**Protein composition of human uterine fluid lavage from women undergoing frozen embryo transfer (1 to 484 of 2421)**

Uterine fluid was collected by lavage from women two days before a frozen embryo transfer in IVF treatment. The women were later classed as having a receptive or non-receptive endometrium according to whether a clinical pregnancy followed. Here the samples from both groups are considered together. Uterine fluid bathes the endometrial surface and carries secretions from the endometrial glands together with proteins filtered from blood.

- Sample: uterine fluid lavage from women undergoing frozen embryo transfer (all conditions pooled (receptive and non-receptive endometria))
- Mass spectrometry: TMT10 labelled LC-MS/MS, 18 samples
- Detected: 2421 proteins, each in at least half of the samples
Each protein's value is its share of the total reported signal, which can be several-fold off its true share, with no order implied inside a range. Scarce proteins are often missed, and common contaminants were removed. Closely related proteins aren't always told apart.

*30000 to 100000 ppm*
- ALB

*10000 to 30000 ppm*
- C3
- HBB
- IGHG1
- IGHG3
- IGKC
- LTF
- MUC5B
- PIGR
- S100A8
- SERPINA1
- TF

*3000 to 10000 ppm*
- A0A2R8Y422 – Ubiquitin-like domain-containing protein
- A2M
- A2ML1
- ACTB
- ACTC1
- AHNAK
- ALDOA
- ANXA1
- ANXA2
- APOA1
- APOB
- C4A
- CFH
- CILP
- COL1A2
- CP
- CRNN
- DSP
- ENO1
- FABP5
- FCGBP
- FLNA
- GAPDH
- HP
- HPX
- HSPA8
- IGHA1
- IGHG2
- IGHM
- IGLL5
- LCN2
- LCP1
- MPO
- MSN
- MYH9
- PFN1
- PKM
- PPL
- S100A9
- SERPINA3
- SERPINB1
- SPINK5
- VCL

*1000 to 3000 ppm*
- A1BG
- ACTN4
- AFM
- AHSG
- AMY1A
- ANXA3
- ANXA4
- ANXA5
- ANXA6
- APOA2
- APOA4
- AZGP1
- B4E1Z4 – cDNA FLJ55673, highly similar to Complement factor B
- BPIFB1
- CAP1
- CAPN1
- CAPZB
- CAST
- CAT
- CFL1
- CLTC
- CLU
- COL6A1
- CORO1A
- CRISP3
- CST3
- CSTB
- CTSG
- DBI
- DSC2
- DSG3
- DYNC1H1
- EEF1A1
- EEF2
- ELANE
- EVPL
- EZR
- FBLN1
- FGA
- FGB
- FGG
- FLNB
- FN1
- GC
- GDI2
- GPI
- GSN
- GSTP1
- H1-5
- H2BC13
- HBA1
- HBD
- HSP90AA1
- HSPA1B
- HSPA5
- HSPB1
- IDH1
- IGHV3-7
- IGLC2
- IGLC3
- IQGAP1
- ITGB2
- ITIH4
- IVL
- JUP
- KLK13
- KNG1
- LDHA
- LMNA
- LTA4H
- LYPD3
- LYZ
- MMP9
- MUC16
- MUC5AC
- P4HB
- PDCD6IP
- PDIA3
- PGD
- PGK1
- PKHD1L1
- PKP1
- PLEC
- PLG
- PLS3
- PPIA
- PRDX1
- PRDX2
- PYGL
- QSOX1
- RNH1
- RPTN
- RRBP1
- S100A11
- SCEL
- SERPINA5
- SERPINB13
- SERPINC1
- SFN
- SLPI
- STIP1
- TALDO1
- TKT
- TLN1
- TPI1
- TPM4
- TUBA1C
- TUBB4B
- TXN
- UBA1
- VIM
- WDR1
- WFDC2
- YWHAZ
- ZNF185

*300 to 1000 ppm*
- A0A0J9YY99 – Ig-like domain-containing protein
- A0A1W2PNV4 – Actin-related protein 2/3 complex subunit 1A
- ACLY
- ACO1
- ACP3
- ACTN1
- ACTR2
- ACTR3
- ADH5
- AGT
- AHCY
- AKR1B10
- ALDH1A1
- ALDH9A1
- ALPP
- AMBP
- ANPEP
- ANXA11
- ANXA7
- APCS
- APOD
- APOE
- APOH
- ARF3
- ARHGDIA
- ARHGDIB
- ARPC2
- ATP1A1
- ATP5F1A
- ATRN
- AZU1
- B2M
- BASP1
- BPI
- C1R
- C4BPA
- C5
- C6
- C7
- C8A
- C9
- CA1
- CA2
- CAB39
- CALM2
- CALR
- CAMP
- CAND1
- CANT1
- CANX
- CAPG
- CAPNS1
- CAPS
- CAPZA1
- CBR1
- CCT2
- CCT3
- CCT4
- CCT8
- CD55
- CD59
- CDA
- CDC42
- CDH1
- CFD
- CFI
- CHI3L1
- CKAP4
- CLCA4
- CLIC1
- CLTB
- CNDP2
- CNN2
- COPA
- COTL1
- CPM
- CPNE3
- CRABP2
- CRYGS
- CTNNA1
- CTSB
- CTSD
- CTSH
- CTSV
- CTSZ
- CTTN
- CYRIB
- DBNL
- DEFA1
- DEFA3
- DPP4
- ECM1
- EEF1G
- EFHD2
- EIF3A
- EPRS1
- ERO1A
- F12
- F2
- FAM25G
- FAM3C
- FKBP3
- FOLR1
- FSTL1
- FTH1
- G6PD
- GANAB
- GBP6
- GGCT
- GGT1
- GLOD4
- GLUL
- GM2A
- GNAI2
- GOT1
- GPX3
- GSR
- GSS
- GSTO1
- GYG1
- H1-0
- H1-10
- H1-3
- H3-3A
- H4C1
- HBA2
- HCLS1
- HDGF
- HEBP2
- HK3
- HMGB1
- HMGB2
- HMGN1
- HMGN2
- HNRNPA1
- HNRNPA2B1
- HNRNPD
- HNRNPK
- HNRNPU
- HRG
- HSP90AB1
- HSP90B1
- HSPA4
- IGHA2
- IGHG4
- IGHV3-74
- IGHV3OR16-9
- IGKV1D-33
- IGKV2-30
- IGKV3-20
- IGLV8-61
- IL1RN
- ILF3
- ITGAM
- ITIH1
- ITIH2
- JCHAIN
- KHSRP
- KLK10
- KLK6
- KLKB1
- KRT18
- KRT19
- KRT8
- LAD1
- LASP1
- LDHB
- LGALS1
- LGALS3
- LGALS3BP
- LGALS7
- LMO7
- LRG1
- LSP1
- LUM
- MANF
- MAP4
- MARCKS
- MDH1
- MDH2
- MDK
- MIF
- MMP8
- MNDA
- MPST
- MUC1
- MUC6
- MYL12A
- MYL6
- MYOF
- NAMPT
- NCL
- NHERF1
- NIBAN2
- NME1-NME2
- NPC2
- NPEPPS
- NPM1
- NT5E
- OLFM4
- ORM1
- ORM2
- PABPC1
- PADI4
- PAM
- PARK7
- PCBD1
- PCBP1
- PDAP1
- PDIA4
- PDIA6
- PEBP1
- PGAM1
- PGM1
- PGM2
- PHGDH
- PI3
- PKP3
- PLBD1
- PLIN3
- PNP
- POF1B
- PPA1
- PPIB
- PPP2R1A
- PRDX5
- PRDX6
- PRKAR2A
- PRKCSH
- PROM1
- PSAP
- PSMA1
- PSMA3
- PSMA6
- PSMA7
- PSME1
- PTGDS
- PTPRC
- PZP
- RAB10
- RAB7A
- RAC1
- RACK1
- RAD23B
- RAN
- RBMX
- RBP4
- RDX
- RHOA
- RNASET2
- RPL17
- RPL6
- RPL7A
- RPL8
- RPN1
- RPS19
- RPS3
- RPS3A
- S100A12
- S100A14
- S100A4
- S100A6
- S100P
- SAA2-SAA4
- SCGB2A1
- SERBP1
- SERPINA4
- SERPINA7
- SERPINB10
- SERPINB2
- SERPINB5
- SERPINB6
- SERPIND1
- SERPINF1
- SERPINF2
- SERPING1
- SFPQ
- SH3BGRL
- SLK
- SND1
- SOD1
- SORD
- SPINT1
- SPTAN1
- SPTBN1
- SRSF3
- ST13
- STOM
- TAGLN2
- TCN1
- TGM2
- THSD4
- TIMP1
- TMPRSS11B
- TMPRSS11D
- TMPRSS11E
- TMSB4X
- TNC
- TNKS1BP1
- TP53I3
- TPD52L2
- TPPP3
- TRIM29
- TTR
- UBA52
- UBE2V2
- UGDH
- UGP2
- VASP
- VAT1
- VCP
- VTN
- YWHAE
- YWHAG

Plasma proteins such as albumin, transferrin, complement C3 and alpha-1-antitrypsin lead the list, together with mucin-5B, immunoglobulins and the polymeric immunoglobulin receptor that carries IgA onto mucosal surfaces. Neutrophil proteins (S100-A8/A9, myeloperoxidase, lipocalin-2) are prominent, and haemoglobin indicates some blood. Cornulin, periplakin and SPINK5 are typical of squamous epithelium and may come partly from the cervix or vagina during collection.